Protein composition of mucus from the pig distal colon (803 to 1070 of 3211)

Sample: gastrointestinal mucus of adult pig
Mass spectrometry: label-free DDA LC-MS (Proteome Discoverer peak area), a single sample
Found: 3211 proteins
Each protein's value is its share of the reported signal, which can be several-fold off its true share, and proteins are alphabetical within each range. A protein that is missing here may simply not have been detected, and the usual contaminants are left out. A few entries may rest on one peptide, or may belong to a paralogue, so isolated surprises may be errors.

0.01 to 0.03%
gene	protein name
A0A075B7I5	Ig-like domain-containing protein
ABCG2	Broad substrate-specificity ATP-binding cassette transporter ABCG2
ACOT7	Acyl-CoA thioesterase 7
ACOX1	Acyl-coenzyme A oxidase
ADK	Adenosine kinase
AHCYL1	Adenosylhomocysteinase like 1
AIMP2	Uncharacterized protein
ALDH1B1	Aldehyde dehydrogenase 1 family member B1
ANO9	Anoctamin
AOC1	Diamine oxidase [copper-containing]
AP1B1	AP complex subunit beta
AP1G1	AP-1 complex subunit gamma-1
AP1M2	AP-1 complex subunit mu-2
AP2A1	AP-2 complex subunit alpha
APOH	Apolipoprotein H
ARFIP1	ADP ribosylation factor interacting protein 1
ARL1	ADP ribosylation factor like GTPase 1
ARRB1	Arrestin beta 1
ASC	Apoptosis-associated speck-like protein containing a CARD
ATG3	Autophagy-related protein 3
ATP6V1A	V-type proton ATPase catalytic subunit A
BASP1	Uncharacterized protein
BCAT1	Branched-chain-amino-acid aminotransferase
BTF3	Transcription factor BTF3
CA2	Carbonic anhydrase 2
CA4	Uncharacterized protein
CAND1	Cullin associated and neddylation dissociated 1
CASP3	Caspase-3
CASP6	Caspase 6
CCT8	Chaperonin containing TCP1 subunit 8
CD2AP	CD2-associated protein
CDK2	Cyclin dependent kinase 2
CFD	Complement factor D
CFL2	Cofilin-2
CHCHD3	Coiled-coil-helix-coiled-coil-helix domain containing 3
CHMP5	Uncharacterized protein
CHP1	Calcineurin like EF-hand protein 1
CLPTM1	CLPTM1 regulator of GABA type A receptor forward trafficking
CMSS1	Cms1 ribosomal small subunit homolog
CNN3	Calponin 3
CNPY2	Saposin B-type domain-containing protein
COPE	Coatomer subunit epsilon
CRAT	Carnitine O-acetyltransferase
CRYZ	Quinone oxidoreductase
CUTA	CutA divalent cation tolerance homolog
CYBA	Cytochrome b-245 light chain
CYC1	Cytochrome c1
DCPS	m7GpppX diphosphatase
DCTN2	Dynactin subunit 2
DIABLO	Uncharacterized protein
DMD	Dystrophin
DPYSL3	Dihydropyrimidinase like 3
DUOX2	Dual oxidase 2
EIF2S1	Eukaryotic translation initiation factor 2 subunit 1
EIF3B	Eukaryotic translation initiation factor 3 subunit B
EIF3L	Eukaryotic translation initiation factor 3 subunit L
EIF3M	Eukaryotic translation initiation factor 3 subunit M
EIF4G1	Eukaryotic translation initiation factor 4 gamma 1
EIF5	Uncharacterized protein
ELOC	Elongin C
ELOVL1	ELOVL fatty acid elongase 1
EMC2	ER membrane protein complex subunit 2
EPHX1	Epoxide hydrolase
EPRS	Bifunctional glutamate/proline--tRNA ligase
ERAP2	Endoplasmic reticulum aminopeptidase 2
ERP44	Uncharacterized protein
ESPN	Espin
F11R	Uncharacterized protein
G6PD	Glucose-6-phosphate dehydrogenase
GATD3A	Glutamine amidotransferase class 1 domain containing 3
GCG	Pro-glucagon
GLG1	Golgi glycoprotein 1
GMPR	Uncharacterized protein
GNAI3	G protein subunit alpha i3
GNAO1	G protein subunit alpha o1
GNPNAT1	Glucosamine 6-phosphate N-acetyltransferase
GOLPH3L	Golgi phosphoprotein 3 like
GSDMB	Gasdermin B
GSTA1	Uncharacterized protein
GZMA	Granzyme A
H2AFY	H2A histone family member Y
HACD3	Very-long-chain (3R)-3-hydroxyacyl-CoA dehydratase
HARS	Histidyl-tRNA synthetase
HIBADH	3-hydroxyisobutyrate dehydrogenase
HNRNPC	Heterogeneous nuclear ribonucleoproteins C1/C2 isoform X1
IDE	Insulin degrading enzyme
IDH3B	Isocitrate dehydrogenase
IFITM1	Interferon-induced transmembrane protein 1
ILK	Integrin linked kinase
IST1	IST1 factor associated with ESCRT-III
KHSRP	KH-type splicing regulatory protein
KIAA2013	Uncharacterized protein KIAA2013
KIF13A	Kinesin family member 13A
LDHD	Lactate dehydrogenase D
LIMA1	LIM domain and actin-binding protein 1
LOC100739561	Glycerophosphodiester phosphodiesterase domain containing 1
LRRFIP2	LRR binding FLII interacting protein 2
LTF	Lactotransferrin
LYPD8	Ly6/PLAUR domain-containing protein 8 preproprotein
LYPLA2	Lysophospholipase 2
MAP4	Microtubule-associated protein
MAPK3	Mitogen-activated protein kinase 3
MAPRE1	Microtubule associated protein RP/EB family member 1
MARS	Methionyl-tRNA synthetase
MAT2B	Methionine adenosyltransferase 2B
MGST1	Microsomal glutathione S-transferase 1
MISP	Mitotic spindle positioning
MPC2	Mitochondrial pyruvate carrier
MT-ND4	NADH-ubiquinone oxidoreductase chain 4
MTPN	Myotrophin
MX1	Interferon-induced GTP-binding protein Mx1
MYLK	Myosin light chain kinase, smooth muscle
NACA	Uncharacterized protein
NAGK	N-acetylglucosamine kinase
NAPA	NSF attachment protein alpha
NARS	Asparaginyl-tRNA synthetase
NDUFS4	NADH:ubiquinone oxidoreductase subunit S4
NPG2	Protegrin-2
NSF	N-ethylmaleimide sensitive factor, vesicle fusing ATPase
NT5C	5', 3'-nucleotidase, cytosolic
NT5DC1	5'-nucleotidase domain containing 1
NUCKS1	Nuclear casein kinase and cyclin dependent kinase substrate 1
NUMA1	Nuclear mitotic apparatus protein 1
P51781	Glutathione S-transferase alpha M14
PA2G4	Proliferation-associated 2G4
PCBP2	Poly(rC) binding protein 2
PCCB	Propionyl-CoA carboxylase beta chain, mitochondrial
PCNA	Proliferating cell nuclear antigen
PGLS	6-phosphogluconolactonase
PICALM	Phosphatidylinositol binding clathrin assembly protein
PITPNA	Phosphatidylinositol transfer protein alpha
PITPNB	Phosphatidylinositol transfer protein beta
PKP3	Plakophilin 3
PLEKHO2	Uncharacterized protein
PNP	Purine nucleoside phosphorylase
POR	NADPH--cytochrome P450 reductase
PREP	Prolyl endopeptidase
PRPF8	Pre-mRNA processing factor 8
PRSS8	Serine protease 8
PSMA1	Proteasome subunit alpha type
PSMA3	Proteasome subunit alpha 3
PSMC2	AAA domain-containing protein
PSMD6	Proteasome 26S subunit, non-ATPase 6
QARS	Glutamine--tRNA ligase
RAB8A	Uncharacterized protein
RALA	RAS like proto-oncogene A
RBM39	RNA binding motif protein 39
RCN1	Reticulocalbin-1
RETSAT	All-trans-retinol 13,14-reductase
RIC8A	RIC8 guanine nucleotide exchange factor A
RNH1	Ribonuclease inhibitor
RO60	Ro60, Y RNA binding protein
RPL30	60S ribosomal protein L30
RPL32	Large ribosomal subunit protein eL32
RPS17	Small ribosomal subunit protein eS17
RTCB	tRNA-splicing ligase RtcB homolog
RUVBL2	RuvB like AAA ATPase 2
SACM1L	Phosphatidylinositide phosphatase SAC1 isoform 1
SAP18	Histone deacetylase complex subunit SAP18
SARS	Serine--tRNA ligase, cytoplasmic isoform a
SEC31A	SEC31 homolog A, COPII coat complex component
SEPTIN9	Septin 9
SERBP1	Plasminogen activator inhibitor 1 RNA-binding protein isoform 1
SF3B1	Splicing factor 3b subunit 1
SF3B3	Splicing factor 3B subunit 3
SGPL1	Sphingosine-1-phosphate lyase 1
SLC1A5	Amino acid transporter
SNRPD3	Uncharacterized protein
SNX12	Sorting nexin 12
SNX3	Sorting nexin 3
SPINK4	Serine protease inhibitor Kazal-type 4
SPO11	SPO11 initiator of meiotic double stranded breaks
SPTLC2	Serine palmitoyltransferase long chain base subunit 2
SRM	Spermidine synthase
SRRT	Serrate, RNA effector molecule
SSR1	Uncharacterized protein
STARD10	StAR related lipid transfer domain containing 10
STRBP	Spermatid perinuclear RNA binding protein
STT3B	STT3 oligosaccharyltransferase complex catalytic subunit B
STX12	Uncharacterized protein
SUMO2	Small ubiquitin-related modifier 2
TARDBP	TAR DNA binding protein
TBCA	Tubulin-specific chaperone A
TFG	Trafficking from ER to golgi regulator
TFRC	Transferrin receptor protein 1
TGFBI	Transforming growth factor-beta-induced protein ig-h3
TM9SF3	Transmembrane 9 superfamily member
TMBIM6	Bax inhibitor 1
TMED7	Transmembrane emp24 domain-containing protein 7
TMOD3	Uncharacterized protein
TRA2B	Transformer 2 beta homolog
TSTA3	Tissue specific transplantation antigen P35B
TSTD1	Thiosulfate sulfurtransferase like domain containing 1
TWF1	Twinfilin actin binding protein 1
TXNL1	Thioredoxin like 1
UCHL3	Ubiquitin carboxyl-terminal hydrolase
UGGT1	UDP-glucose glycoprotein glucosyltransferase 1
UGP2	UTP--glucose-1-phosphate uridylyltransferase
VAPA	VAMP associated protein A
VAV3	Vav guanine nucleotide exchange factor 3
VPS25	Vacuolar protein sorting 25 homolog
VPS26A	VPS26, retromer complex component A
VPS29	VPS29 retromer complex component
XPO5	Exportin 5

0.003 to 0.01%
gene	protein
A0A075B7H9	Ig-like domain-containing protein
ACP2	Uncharacterized protein
ACSF2	Acyl-CoA synthetase family member 2
ACSS1	Acetyl-coenzyme A synthetase 2-like, mitochondrial isoform 1
ANP32A	Acidic leucine-rich nuclear phosphoprotein 32 family member A
ARHGEF2	Rho guanine nucleotide exchange factor 2
ATL3	Atlastin GTPase 3
ATP6V1B2	Vacuolar proton pump subunit B
BRI3BP	BRI3 binding protein
C11orf54	Chromosome 11 open reading frame 54
CCAR2	DBC1 domain-containing protein
CHID1	Chitinase domain containing 1
CPNE3	Copine 3
CYP2J34	Cytochrome P450 2J2
DAB2	DAB adaptor protein 2
DHFR	Dihydrofolate reductase
DHRS11	Uncharacterized protein
ECE2	26S proteasome non-ATPase regulatory subunit 2
EIF3E	Eukaryotic translation initiation factor 3 subunit E
EIF4A3	Eukaryotic initiation factor 4A-III
ELAVL1	ELAV-like protein
FMC1-LUC7L2	FMC1-LUC7L2 readthrough
GMFB	Glia maturation factor
GMPPA	Mannose-1-phosphate guanylyltransferase regulatory subunit alpha
GORASP2	Golgi reassembly stacking protein 2
GRPEL1	GrpE protein homolog
HNRNPDL	Heterogeneous nuclear ribonucleoprotein D like
HSPB6	Heat shock protein family B (small) member 6
LARS	Leucyl-tRNA synthetase
LOC100523310	GB1/RHD3-type G domain-containing protein
LOC100622780	Thymopoietin
LOC102158679	Uncharacterized protein
LONP1	Uncharacterized protein
LUC7L	LUC7 like
LYPLA1	Lysophospholipase 1
MAOB	Amine oxidase
MAT2A	S-adenosylmethionine synthase
MYO1B	Myosin IB
MYO1F	Myosin IF
NDUFB11	NADH:ubiquinone oxidoreductase subunit B11
NDUFS2	NADH:ubiquinone oxidoreductase core subunit S2
NDUFS6	NADH dehydrogenase [ubiquinone] iron-sulfur protein 6, mitochondrial
NUDT21	Cleavage and polyadenylation specificity factor subunit 5
OXCT1	Succinyl-CoA:3-ketoacid coenzyme A transferase 1, mitochondrial
PDHA1	Pyruvate dehydrogenase E1 component subunit alpha, somatic form, mitochondrial
PGM1	Phosphoglucomutase 1
PRKAR2A	cAMP-dependent protein kinase type II-alpha regulatory subunit
PSMA7	Proteasome subunit alpha type
PSMD13	Proteasome 26S subunit, non-ATPase 13
PTRH2	Peptidyl-tRNA hydrolase 2
RALB	RAS like proto-oncogene B
RCC2	Regulator of chromosome condensation 2
RPL34	Large ribosomal subunit protein eL34
RRAS2	Uncharacterized protein
RTRAF	Uncharacterized protein
SERPINB9	Uncharacterized protein
SNRPG	Small nuclear ribonucleoprotein G
SPR	Sepiapterin reductase
TCEA1	Transcription elongation factor A1
TFAM	Transcription factor A, mitochondrial
TOMM70	Mitochondrial import receptor subunit TOM70
TTLL12	Tubulin tyrosine ligase like 12
UFM1	Ubiquitin-fold modifier 1
VASP	Vasodilator stimulated phosphoprotein